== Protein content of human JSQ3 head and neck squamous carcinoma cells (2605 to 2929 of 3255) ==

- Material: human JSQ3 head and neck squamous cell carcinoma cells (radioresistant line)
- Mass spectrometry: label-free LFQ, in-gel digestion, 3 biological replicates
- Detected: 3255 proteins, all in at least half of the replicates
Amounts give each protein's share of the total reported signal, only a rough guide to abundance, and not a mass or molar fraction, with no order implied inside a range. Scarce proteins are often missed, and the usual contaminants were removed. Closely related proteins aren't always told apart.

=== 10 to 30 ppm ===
- 2-aminoethanethiol dioxygenase (ADO)
- A-kinase anchor protein 13 (AKAP13)
- Protein DDI1 homolog 2 (DDI2)
- ATP-dependent RNA helicase DDX50 (DDX50)
- DnaJ homolog subfamily C member 13 (DNAJC13)
- Protein FAM114A2 (FAM114A2)
- DNA replication complex GINS protein PSF1 (GINS1)
- Lysine-specific demethylase 3B (KDM3B)
- Uncharacterized protein KIAA1143 (KIAA1143)
- Delta(14)-sterol reductase LBR (LBR)
- Protein LZIC (LZIC)
- Macrophage erythroblast attacher (MAEA)
- NAD-dependent malic enzyme, mitochondrial (ME2)
- Mitochondrial fission factor (MFF)
- Large ribosomal subunit protein uL23m (MRPL23)
- Small ribosomal subunit protein bS1m (MRPS28)
- Unconventional myosin-Id (MYO1D)
- 5'-nucleotidase domain-containing protein 3 (NT5DC3)
- Phostensin (PPP1R18)
- RUN and FYVE domain-containing protein 1 (RUFY1)
- Spindlin-1 (SPIN1)
- Transducin beta-like protein 3 (TBL3)
- Dimethyladenosine transferase 1, mitochondrial (TFB1M)
- Transportin-2 (TNPO2)
- Tumor suppressor p53-binding protein 1 (TP53BP1)
- Tumor susceptibility gene 101 protein (TSG101)
- Vesicle transport protein USE1 (USE1)

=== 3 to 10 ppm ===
- AP2-associated protein kinase 1 (AAK1)
- Lysophosphatidylserine lipase ABHD12 (ABHD12)
- Costars family protein ABRACL (ABRACL)
- Short/branched chain specific acyl-CoA dehydrogenase, mitochondrial (ACADSB)
- Cytoplasmic aconitate hydratase (ACO1)
- Acyl-coenzyme A thioesterase 1 (ACOT1)
- Actin-related protein 10 (ACTR10)
- Adhesion G protein-coupled receptor E5 (ADGRE5)
- ADP-dependent glucokinase (ADPGK)
- ATPase family gene 2 protein homolog A (AFG2A)
- Absent in melanoma 1-like protein (AIM1L)
- A-kinase anchor protein 8 (AKAP8)
- Aldehyde dehydrogenase, mitochondrial (ALDH2)
- Chitobiosyldiphosphodolichol beta-mannosyltransferase (ALG1)
- Dolichyl-phosphate beta-glucosyltransferase (ALG5)
- AMP deaminase 2 (AMPD2)
- Ankyrin repeat and LEM domain-containing protein 2 (ANKLE2)
- AP-1 complex subunit mu-1 (AP1M1)
- AP-1 complex subunit sigma-1A (AP1S1)
- AP-2 complex subunit sigma (AP2S1)
- Brefeldin A-inhibited guanine nucleotide-exchange protein 2 (ARFGEF2)
- Rho guanine nucleotide exchange factor 5 (ARHGEF5)
- ADP-ribosylation factor-like protein 2 (ARL2)
- ADP-ribosylation factor-like protein 2-binding protein (ARL2BP)
- Armadillo repeat-containing protein 6 (ARMC6)
- Calcium-transporting ATPase (ATP2C1)
- V-type proton ATPase subunit H (ATP6V1H)
- Basal cell adhesion molecule (BCAM)
- Breast cancer anti-estrogen resistance protein 3 (BCAR3)
- Bcl-2-like protein 12 (BCL2L12)
- BET1 homolog (BET1)
- Biogenesis of lysosome-related organelles complex 1 subunit 4 (BLOC1S4)
- Biorientation of chromosomes in cell division protein 1-like 1 (BOD1L1)
- Bromodomain-containing protein 2 (BRD2)
- Ester hydrolase C11orf54 (C11orf54)
- Uncharacterized protein C1orf122 (C1orf122)
- UPF0687 protein C20orf27 (C20orf27)
- Complement C3 (C3)
- UPF0489 protein C5orf22 (C5orf22)
- CDK2-associated and cullin domain-containing protein 1 (CACUL1)
- Calmodulin-regulated spectrin-associated protein 2 (CAMSAP2)
- F-actin-uncapping protein LRRC16A (CARMIL1)
- Protein CASC3 (CASC3)
- Caspase-3 (CASP3)
- Caspase-7 (CASP7)
- Coiled-coil and C2 domain-containing protein 1A (CC2D1A)
- Coiled-coil domain-containing protein 115 (CCDC115)
- G2/mitotic-specific cyclin-B1 (CCNB1)
- CD99 antigen (CD99)
- Translation initiation factor eIF2 assembly protein (CDC123)
- Cyclin-dependent kinase 4 (CDK4)
- Centromere protein V (CENPV)
- Centrosome-associated protein CEP250 (CEP250)
- Cilia- and flagella-associated protein 298 (CFAP298)
- Glutathione-specific gamma-glutamylcyclotransferase 2 (CHAC2)
- CDGSH iron-sulfur domain-containing protein 1 (CISD1)
- CLIP-associating protein 2 (CLASP2)
- Caseinolytic peptidase B protein homolog (CLPB)
- CCR4-NOT transcription complex subunit 11 (CNOT11)
- Cytochrome c oxidase assembly factor 3 homolog, mitochondrial (COA3)
- Cytochrome c oxidase assembly factor 7 (COA7)
- Conserved oligomeric Golgi complex subunit 4 (COG4)
- Coatomer subunit gamma-2 (COPG2)
- Protein disulfide isomerase CRELD2 (CRELD2)
- C-terminal-binding protein 1 (CTBP1)
- Transcriptional repressor CTCF (CTCF)
- Alpha-catulin (CTNNAL1)
- Pre-mRNA-splicing factor CWC22 homolog (CWC22)
- Lanosterol 14-alpha demethylase (CYP51A1)
- Acyl-CoA-binding protein (DBI)
- Discoidin, CUB and LCCL domain-containing protein 2 (DCBLD2)
- mRNA-decapping enzyme 1A (DCP1A)
- Dynactin subunit 4 (DCTN4)
- Probable ATP-dependent RNA helicase DDX41 (DDX41)
- Probable ATP-dependent RNA helicase DDX52 (DDX52)
- Diacylglycerol kinase alpha (DGKA)
- Pre-mRNA-splicing factor ATP-dependent RNA helicase DHX16 (DHX16)
- Endoribonuclease Dicer (DICER1)
- Death-inducer obliterator 1 (DIDO1)
- DnaJ homolog subfamily C member 10 (DNAJC10)
- Dolichol-phosphate mannosyltransferase subunit 1 (DPM1)
- Dipeptidyl peptidase 9 (DPP9)
- Sister chromatid cohesion protein DCC1 (DSCC1)
- Dual specificity protein phosphatase 12 (DUSP12)
- Elongation factor-like GTPase 1 (EFL1)
- Ephrin-B2 (EFNB2)
- Translation initiation factor eIF-2B subunit gamma (EIF2B3)
- Engulfment and cell motility protein 3 (ELMO3)
- Epidermal growth factor receptor kinase substrate 8 (EPS8)
- ERI1 exoribonuclease 3 (ERI3)
- Exocyst complex component 7 (EXOC7)
- Exosome complex component RRP42 (EXOSC7)
- Fanconi anemia group D2 protein (FANCD2)
- FAST kinase domain-containing protein 2, mitochondrial (FASTKD2)
- FYVE, RhoGEF and PH domain-containing protein 4 (FGD4)
- Fibroblast growth factor-binding protein 1 (FGFBP1)
- Peptidyl-prolyl cis-trans isomerase FKBP8 (FKBP8)
- FAD synthase (FLAD1)
- Flotillin-1 (FLOT1)
- Formin-binding protein 4 (FNBP4)
- Alpha-ketoglutarate-dependent dioxygenase FTO (FTO)
- Glutamate--cysteine ligase catalytic subunit (GCLC)
- ARF GTPase-activating protein GIT1 (GIT1)
- Glycolipid transfer protein (GLTP)
- Vesicle transport protein GOT1B (GOLT1B)
- G patch domain-containing protein 8 (GPATCH8)
- GPN-loop GTPase 1 (GPN1)
- Glycogen synthase kinase-3 alpha (GSK3A)
- Glycogen synthase kinase-3 beta (GSK3B)
- GTP-binding protein 10 (GTPBP10)
- Hydroxyacylglutathione hydrolase, mitochondrial (HAGH)
- 5'-deoxynucleotidase HDDC2 (HDDC2)
- Lymphoid-specific helicase (HELLS)
- Adenosine 5'-monophosphoramidase HINT2 (HINT2)
- Huntingtin-interacting protein 1 (HIP1)
- Protein Hook homolog 1 (HOOK1)
- Histone PARylation factor 1 (HPF1)
- Ribonuclease UK114 (HRSP12)
- Heat shock protein beta-8 (HSPB8)
- Interferon-induced 35 kDa protein (IFI35)
- Insulin-like growth factor-binding protein 6 (IGFBP6)
- U3 small nucleolar ribonucleoprotein protein IMP3 (IMP3)
- U3 small nucleolar ribonucleoprotein protein IMP4 (IMP4)
- Importin-8 (IPO8)
- Probable E3 ubiquitin-protein ligase IRF2BPL (IRF2BPL)
- Interferon regulatory factor 3 (IRF3)
- BTB/POZ domain-containing protein KCTD5 (KCTD5)
- WASH complex subunit 7 (KIAA1033)
- Protein CIP2A (KIAA1524)
- Uncharacterized protein KIAA2013 (KIAA2013)
- Kinesin-like protein KIF23 (KIF23)
- Kinesin light chain 2 (KLC2)
- Kinesin light chain 3 (KLC3)
- Protein KTI12 homolog (KTI12)
- Kynurenine--oxoglutarate transaminase 3 (KYAT3)
- Laminin subunit beta-1 (LAMB1)
- La-related protein 7 (LARP7)
- Lysocardiolipin acyltransferase 1 (LCLAT1)
- Lysosomal acid lipase/cholesteryl ester hydrolase (LIPA)
- Lipoma-preferred partner (LPP)
- Leucine-rich repeat-containing protein 40 (LRRC40)
- Protein LSM12 (LSM12)
- Putative RNA-binding protein Luc7-like 1 (LUC7L)
- Ly6/PLAUR domain-containing protein 3 (LYPD3)
- Leucine zipper transcription factor-like protein 1 (LZTFL1)
- Metastasis-associated in colon cancer protein 1 (MACC1)
- Melanoma-associated antigen 3 (MAGEA3)
- Alpha-mannosidase 2 (MAN2A1)
- MAP7 domain-containing protein 3 (MAP7D3)
- Microtubule-associated protein RP/EB family member 2 (MAPRE2)
- Mediator of RNA polymerase II transcription subunit 15 (MED15)
- Mediator of RNA polymerase II transcription subunit 27 (MED27)
- Mediator of RNA polymerase II transcription subunit 31 (MED31)
- 7SK snRNA methylphosphate capping enzyme (MEPCE)
- tRNA N(3)-cytidine methyltransferase METTL2B (METTL2B)
- Mortality factor 4-like protein 2 (MORF4L2)
- MAGUK p55 subfamily member 6 (MPP6)
- Double-strand break repair protein MRE11A (MRE11A)
- Large ribosomal subunit protein uL14m (MRPL14)
- 39S ribosomal protein L2, mitochondrial (MRPL2)
- 39S ribosomal protein L27, mitochondrial (MRPL27)
- Large ribosomal subunit protein bL32m (MRPL32)
- Large ribosomal subunit protein mL55 (MRPL55)
- Small ribosomal subunit protein bS18m (MRPS18C)
- Myocardin-related transcription factor B (MRTFB)
- Mitochondrial peptide methionine sulfoxide reductase (MSRA)
- Metastasis-associated protein MTA1 (MTA1)
- Mevalonate kinase (MVK)
- Myosin-2 (MYH2)
- N-alpha-acetyltransferase 20 (NAA20)
- N-alpha-acetyltransferase 40 (NAA40)
- Nuclear receptor corepressor 2 (NCOR2)
- Negative elongation factor C/D (NELFCD)
- NFU1 iron-sulfur cluster scaffold homolog, mitochondrial (NFU1)
- NHL repeat-containing protein 2 (NHLRC2)
- Deaminated glutathione amidase (NIT1)
- 60S ribosomal export protein NMD3 (NMD3)
- RNA-binding protein NOB1 (NOB1)
- Nucleolar MIF4G domain-containing protein 1 (NOM1)
- Nucleoporin NUP188 (NUP188)
- Oxysterol-binding protein-related protein 8 (OSBPL8)
- OTU domain-containing protein 4 (OTUD4)
- Succinyl-CoA:3-ketoacid coenzyme A transferase 1, mitochondrial (OXCT1)
- Prolyl 3-hydroxylase 1 (P3H1)
- Alpha-parvin (PARVA)
- Protein PAT1 homolog 1 (PATL1)
- Pterin-4-alpha-carbinolamine dehydratase (PCBD1)
- Peroxisomal membrane protein PEX13 (PEX13)
- Glucose 1,6-bisphosphate synthase (PGM2L1)
- Phosphorylase b kinase gamma catalytic chain, liver/testis isoform (PHKG2)
- Serine/threonine-protein kinase N2 (PKN2)
- Multifunctional procollagen lysine hydroxylase and glycosyltransferase LH3 (PLOD3)
- Pleiotropic regulator 1 (PLRG1)
- Plexin-A1 (PLXNA1)
- Protein PML (PML)
- Phosphomevalonate kinase (PMVK)
- DNA-directed RNA polymerase I subunit RPA43 (POLR1F)
- DNA-directed RNA polymerase II subunit RPB4 (POLR2D)
- DNA-directed RNA polymerase II subunit RPB9 (POLR2I)
- Suppressor of SWI4 1 homolog (PPAN)
- Amidophosphoribosyltransferase (PPAT)
- Periphilin-1 (PPHLN1)
- Protein phosphatase 1F (PPM1F)
- Serine/threonine-protein phosphatase 2A 56 kDa regulatory subunit epsilon isoform (PPP2R5E)
- Serine/threonine-protein kinase PRP4 homolog (PRPF4B)
- Protein PRRC2B (PRRC2B)
- PC4 and SFRS1-interacting protein (PSIP1)
- Proteasome subunit beta type-10 (PSMB10)
- Proteasome subunit beta type (PSMB9)
- Periodic tryptophan protein 2 homolog (PWP2)
- Queuosine 5'-phosphate N-glycosylase/hydrolase (QNG1)
- Glutaminyl-peptide cyclotransferase-like protein (QPCTL)
- Queuine tRNA-ribosyltransferase catalytic subunit 1 (QTRT1)
- Ras-related protein Rab-32 (RAB32)
- Ras-related protein Rab-38 (RAB38)
- Ras-related protein Rab-9A (RAB9A)
- Prenylated Rab acceptor protein 1 (RABAC1)
- Double-strand-break repair protein rad21 homolog (RAD21)
- Retinoblastoma-associated protein (RB1)
- Pre-mRNA-splicing factor RBM22 (RBM22)
- RNA-binding protein 27 (RBM27)
- Retinol dehydrogenase 14 (RDH14)
- RalBP1-associated Eps domain-containing protein 1 (REPS1)
- Protein RER1 (RER1)
- All-trans-retinol 13,14-reductase (RETSAT)
- Ribosomal oxygenase 1 (RIOX1)
- Receptor-interacting serine/threonine-protein kinase 1 (RIPK1)
- Zinc finger protein Rlf (RLF)
- Ribosomal RNA processing protein 1 homolog A (RRP1)
- RWD domain-containing protein 1 (RWDD1)
- Ryanodine receptor 3 (RYR3)
- Protein SCAF11 (SCAF11)
- Protein SCAF8 (SCAF8)
- Sciellin (SCEL)
- Retinoid-inducible serine carboxypeptidase (SCPEP1)
- Selenoprotein H (SELH)
- 15 kDa selenoprotein (SEP15)
- SHC-transforming protein 1 (SHC1)
- NAD-dependent protein deacylase sirtuin-5, mitochondrial (SIRT5)
- Superkiller complex protein 3 (SKIC3)
- SLAIN motif-containing protein 2 (SLAIN2)
- Choline transporter-like protein 1 (SLC44A1)
- SWI/SNF-related matrix-associated actin-dependent regulator of chromatin subfamily A-like protein 1 (SMARCAL1)
- SWI/SNF-related matrix-associated actin-dependent regulator of chromatin subfamily D member 2 (SMARCD2)
- Sorting nexin-27 (SNX27)
- Sorting nexin-9 (SNX9)
- Sperm-associated antigen 5 (SPAG5)
- Kunitz-type protease inhibitor 1 (SPINT1)
- SPRY domain-containing protein 4 (SPRYD4)
- Serine palmitoyltransferase 2 (SPTLC2)
- Proto-oncogene tyrosine-protein kinase Src (SRC)
- Cohesin subunit SA-2 (STAG2)
- Signal transducer and activator of transcription 2 (STAT2)
- Serine/threonine-protein kinase 24 (STK24)
- Syntaxin-binding protein 3 (STXBP3)
- Surfeit locus protein 6 (SURF6)
- Supervillin (SVIL)
- Switch-associated protein 70 (SWAP70)
- Transforming acidic coiled-coil-containing protein 1 (TACC1)
- Antigen peptide transporter 2 (TAP2)
- TBC1 domain family member 10B (TBC1D10B)
- TBC1 domain family member 5 (TBC1D5)
- TATA box-binding protein-like 1 (TBPL1)
- TRPM8 channel-associated factor 1 (TCAF1)
- Transcription factor 25 (TCF25)
- Alpha-globin transcription factor CP2 (TFCP2)
- Nucleolysin TIA-1 isoform p40 (TIA1)
- Protein kish-A (TMEM167A)
- Sigma intracellular receptor 2 (TMEM97)
- Quinone oxidoreductase PIG3 (TP53I3)
- Tumor necrosis factor receptor type 1-associated DEATH domain protein (TRADD)
- Trafficking protein particle complex subunit 2-like protein (TRAPPC2L)
- E3 ubiquitin-protein ligase TRIM33 (TRIM33)
- tRNA (guanine(26)-N(2))-dimethyltransferase (TRMT1)
- Testis-specific Y-encoded-like protein 1 (TSPYL1)
- TELO2-interacting protein 2 (TTI2)
- Speckle targeted PIP5K1A-regulated poly(A) polymerase (TUT1)
- Ubiquitin-conjugating enzyme E2 R2 (UBE2R2)
- Putative E3 ubiquitin-protein ligase UBR7 (UBR7)
- Uracil-DNA glycosylase (UNG)
- Ubiquitin carboxyl-terminal hydrolase 8 (USP8)
- Probable U3 small nucleolar RNA-associated protein 11 (UTP11)
- Small subunit processome component 20 homolog (UTP20)
- Guanine nucleotide exchange factor VAV2 (VAV2)
- Vacuolar protein-sorting-associated protein 25 (VPS25)
- Vacuolar protein sorting-associated protein 33B (VPS33B)
- Vacuolar protein sorting-associated protein 37B (VPS37B)
- Vacuolar protein sorting-associated protein 51 homolog (VPS51)
- Actin-binding protein WASF2 (WASF2)
- Actin nucleation-promoting factor WASL (WASL)
- WD repeat-containing protein 11 (WDR11)
- pre-mRNA 3' end processing protein WDR33 (WDR33)
- WD repeat-containing protein 36 (WDR36)
- Wolframin (WFS1)
- Xaa-Pro aminopeptidase 3 (XPNPEP3)
- Threonylcarbamoyl-AMP synthase (YRDC)
- Protein archease (ZBTB8OS)
- Zinc finger CCCH domain-containing protein 8 (ZC3H8)